== Ovarian proteome of elderly versus juvenile female rhesus macaques [1-146 of 292] ==

Whole ovaries were taken from female rhesus macaques aged about 3 years, around puberty, and from elderly females aged 23 to 27, near the end of reproductive life. In primates the ovarian follicle pool shrinks steadily with age, so oocyte-specific proteins serve as a readout of the remaining follicles.

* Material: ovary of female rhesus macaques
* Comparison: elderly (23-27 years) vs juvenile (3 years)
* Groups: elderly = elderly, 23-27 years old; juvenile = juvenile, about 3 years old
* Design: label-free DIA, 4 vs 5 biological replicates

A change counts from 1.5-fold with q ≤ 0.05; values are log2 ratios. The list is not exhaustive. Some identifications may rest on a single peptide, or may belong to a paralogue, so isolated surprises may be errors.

Of 4083 proteins compared, 155 were higher and 137 lower in “elderly” than in “juvenile”.

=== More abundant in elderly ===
DHX36 (ATP-dependent DNA/RNA helicase DHX36): +4.4; HBA1 (Hemoglobin subunit alpha): +4.1; MFGE8 (Lactadherin isoform a): +3.8; HBA (Hemoglobin subunit alpha): +3.6; EGK_19091 (Carbonic anhydrase): +3.6; HBB (Hemoglobin subunit epsilon 1): +3.5; EGK_06583 (Hemoglobin epsilon chain): +3.5; CA1 (Carbonic anhydrase): +3.5; APCS (Pentraxin family member): +3.5.
CWC22 (Pre-mRNA-splicing factor CWC22 homolog): +3.4; F6S703: +3.2; EGK_19037 (RPE-spondin): +3.2; CTSS (Cathepsin K): +3.0; GPNMB (Transmembrane glycoprotein NMB): +2.9; A0A1D5R724: +2.9; SORBS2 (Sorbin and SH3 domain containing 2): +2.9; DENND5B (DENN domain containing 5B): +2.8; HSPB6 (Heat shock protein beta-6): +2.8.
CAPS (Calcyphosin): +2.7; GNMT (Glycine N-methyltransferase): +2.7; A0A1D5REH6: +2.6; A0A1D5R999: +2.6; CRIP1 (Cysteine-rich protein 1): +2.6; TAGLN (Transgelin): +2.5; BGN (Biglycan): +2.5; PODN (Podocan): +2.5; A0A1D5QFC8: +2.5.
EGK_10897 (Ras-related protein R-Ras): +2.3; C1QC (Complement C1q C chain): +2.3; CFHR2 (Complement factor H related 5): +2.2; CRTAC1 (Cartilage acidic protein 1): +2.2; A8CZ27 (Coagulation factor IX): +2.2; S100A4 (Protein S100): +2.2; NQO1 (NAD(P)H dehydrogenase [quinone] 1): +2.2; Mamu-A1 (MHC class I antigen): +2.2; SYNM (Synemin): +2.1.
NRIP2 (Nuclear receptor interacting protein 2): +2.1; SNCG (Gamma-synuclein): +2.1; A0A1D5R289: +2.1; CSRP2 (Cysteine and glycine-rich protein 2): +2.1; CDA (Cytidine deaminase): +2.0; HTRA1 (Serine protease HTRA1): +2.0; A0A1D5QJJ6: +2.0; TINAGL1 (Tubulointerstitial nephritis antigen-like isoform 1): +2.0; CFAP44 (Cilia- and flagella-associated protein 44): +2.0.
LRG1 (Leucine rich alpha-2-glycoprotein 1): +2.0; F6R8A7: +2.0; A0A1D5QR26: +1.9; ANXA1 (Annexin): +1.9; CRIP2 (Cysteine-rich protein 2): +1.9; CAT (Catalase): +1.8; VTN (Vitronectin): +1.8; EGK_04781 (Tensin-1): +1.8; A0A1D5Q7M1: +1.8.
CTSZ (Cathepsin Z): +1.7.

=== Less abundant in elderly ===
ZP3 (Zona pellucida sperm-binding protein 3): -5.3; ZP4 (Zona pellucida sperm-binding protein 4): -5.3; EGK_16402 (Zinc finger RNA-binding protein): -4.5; TF (Serotransferrin): -3.6; H1-5 (H1.5 linker histone, cluster member): -3.2; PPP4R3A (SMEK homolog 1): -3.1; LSM14B (LSM family member 14B): -3.0; DPEP1 (Dipeptidase): -2.7; A0A1D5QZN2: -2.4; F7FKY6: -2.1; GATM (Glycine amidinotransferase): -2.0; EGK_07904 (Osteomodulin): -2.0; XPO5 (Exportin-5): -2.0; HDAC5 (Histone deacetylase): -1.9; AKR1B1 (aldose reductase): -1.7; MSH6 (DNA mismatch repair protein): -1.7; PELP1 (Proline, glutamate and leucine rich protein 1): -1.7; EGK_09063 (Lysosomal alpha-glucosidase): -1.7; PITRM1 (Presequence protease, mitochondrial): -1.7; NRF1 (Nuclear respiratory factor 1): -1.7; F7ALL1: -1.6; SHOC2 (Leucine-rich repeat protein SHOC-2): -1.6; F6U8Z4: -1.5; PPIF (Peptidyl-prolyl cis-trans isomerase): -1.5.
EGK_07722 (Endoplasmic reticulum metallopeptidase 1): -1.5; EGK_05273 (Echinoderm microtubule-associated protein-like 4): -1.5; HIBADH (3-hydroxyisobutyrate dehydrogenase): -1.5; PPCS (Phosphopantothenate--cysteine ligase): -1.5; OGA (Protein O-GlcNAcase): -1.5; MVK (Mevalonate kinase): -1.4; A0A1D5R216: -1.4; PDS5B (PDS5 cohesin associated factor B): -1.4; GDAP1 (Ganglioside-induced differentiation-associated protein 1): -1.4; MSH2 (DNA mismatch repair protein): -1.4; MACROH2A2 (Core histone macro-H2A): -1.4; CARS2 (Probable cysteine--tRNA ligase, mitochondrial): -1.3; FHOD1 (Formin homology 2 domain containing 1): -1.3; PDXDC1 (Pyridoxal-dependent decarboxylase domain-containing protein 1): -1.3; PAPSS1 (Bifunctional 3'-phosphoadenosine 5'-phosphosulfate synthase 1): -1.3; A0A1D5RIA2: -1.3; A0A1D5R7H0: -1.3; A0A1D5Q6R0: -1.3; F7FQQ0: -1.3; EGK_06745 (Malic enzyme): -1.3; F6UMF0: -1.3; F7HTP1: -1.2; MICAL1 ([F-actin]-monooxygenase MICAL1): -1.2; HSPA4 (Heat shock 70 kDa protein 4): -1.2.
FSCN1 (Fascin): -1.2; F7BA07: -1.2; LRPPRC (Leucine-rich PPR motif-containing protein, mitochondrial): -1.1; A0A1D5Q3Q8: -1.1; UBA3 (NEDD8-activating enzyme E1 catalytic subunit): -1.1; EGK_06964 (Probable ATP-dependent RNA helicase DDX6): -1.0; ISYNA1 (Inositol-3-phosphate synthase 1): -1.0.

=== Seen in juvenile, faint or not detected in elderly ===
PADI6 (Protein-arginine deiminase): 5/5 replicates; UPB1 (Beta-ureidopropionase): 5/5 replicates; CHCHD6 (Coiled-coil-helix-coiled-coil-helix domain containing 6): 4/5 replicates; EGK_13854 (RRM domain-containing protein): 5/5 replicates; RAP1GAP (RAP1 GTPase activating protein): 4/5 replicates; F7AUM4: 4/5 replicates; A0A1D5Q3N7: 5/5 replicates; F7HLH3: 5/5 replicates; CHMP5 (Charged multivesicular body protein 5): 4/5 replicates; EGK_06158 (Zona pellucida glycoprotein 1): 5/5 replicates; NLRP9 (NLR family pyrin domain-containing protein 9): 5/5 replicates; EGK_11055 (NLR family pyrin domain containing 7): 5/5 replicates; NLRP5 (NLR family pyrin domain containing 5): 5/5 replicates.
EGK_16310 (Tubulin beta chain): 5/5 replicates; IGF2BP3 (Insulin like growth factor 2 mRNA binding protein 3): 5/5 replicates; A0A1D5R8V4: 4/5 replicates; POLR2M (DNA-directed RNA polymerase II subunit GRINL1A): 5/5 replicates; NLRP13 (NLR family pyrin domain containing 13): 4/5 replicates; F6YNS3: 5/5 replicates; EGK_20189 (Serine/threonine-protein kinase 32A): 4/5 replicates; EGK_08737 (Ketoreductase domain-containing protein): 4/5 replicates; F7BIY5: 4/5 replicates; MCM2 (DNA replication licensing factor MCM2): 5/5 replicates; NCEH1 (Neutral cholesterol ester hydrolase 1): 4/5 replicates; EGK_12061 (Forkhead box protein L2): 4/5 replicates; F7G0R9: 5/5 replicates.
F7A818: 4/5 replicates; PSMG4 (Proteasome assembly chaperone 4): 5/5 replicates; APAF1 (Apoptotic protease-activating factor 1): 4/5 replicates; F7GUZ8: 5/5 replicates; A0A1D5QM52: 5/5 replicates; MCM5 (DNA replication licensing factor MCM5): 5/5 replicates; SVIP (Small VCP interacting protein): 5/5 replicates; MCM4 (DNA replication licensing factor MCM4): 5/5 replicates; RARS2 (Probable arginine--tRNA ligase, mitochondrial): 4/5 replicates; CEP250 (Centrosomal protein 250): 4/5 replicates.

Oocyte and zona pellucida proteins, including ZP3 and ZP4, were much lower in elderly ovaries, and ZP1, NLRP5, NLRP9 and PADI6 were not detected there, which fits depletion of follicles. Extracellular matrix, smooth muscle and complement proteins such as biglycan, podocan, transgelin and C1q were higher, in keeping with a more stromal, fibrotic tissue. Hemoglobins and carbonic anhydrase 1 were also much higher in the elderly group, so part of the increase reflects more blood in the tissue.